== asd (Aspartate-semialdehyde dehydrogenase), Akkermansia muciniphila ==

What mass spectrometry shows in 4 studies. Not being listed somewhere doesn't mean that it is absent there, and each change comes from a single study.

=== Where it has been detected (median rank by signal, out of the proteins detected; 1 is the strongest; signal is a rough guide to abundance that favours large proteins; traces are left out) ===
cultured cells; rank 560 of 1400 (2 studies, 230 to 880)
feces (Mus musculus with Bacteroides caecimuris with Akkermansia muciniphila); rank 2200 of 3900 (1 study)

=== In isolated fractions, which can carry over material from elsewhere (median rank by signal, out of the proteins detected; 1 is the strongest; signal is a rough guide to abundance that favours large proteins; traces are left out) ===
cultured cells, extracellular vesicles; rank 180 of 1200 (1 study)
cultured cells, EV-free supernatant; rank 210 of 1000 (1 study)

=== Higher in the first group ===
added Akkermansia muciniphila vs Bacteroides caecimuris alone, in control mice — feces of gnotobiotic mice colonized with Bacteroides caecimuris — quantified only in wild type, +Akkermansia (n=6)
added Akkermansia muciniphila vs Bacteroides caecimuris alone, in Hsp60-deleted mice — feces of gnotobiotic mice colonized with Bacteroides caecimuris — quantified only in Hsp60 deletion, +Akkermansia (n=6)